## GDP-hexose

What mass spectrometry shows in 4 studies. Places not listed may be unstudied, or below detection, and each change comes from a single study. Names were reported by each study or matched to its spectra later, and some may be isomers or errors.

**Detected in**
- left ventricle (Homo sapiens) | 1 study
- clear cell renal cell carcinoma (Homo sapiens) | 1 study
- kidney (Homo sapiens) | 1 study
- Fh1fl/fl cells (Mus musculus) | 1 study
- Fh1-/- cells (Mus musculus) | 1 study
- cultured cells (Synechococcus elongatus) | 1 study

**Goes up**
- mouse Fh1-/- kidney-derived cell clones CL1 and CL19 vs mouse Fh1fl/fl kidney-derived cells | Fh1 knockout vs Fh1fl/fl, both with non-targeting siRNA | 2.3x (n=5)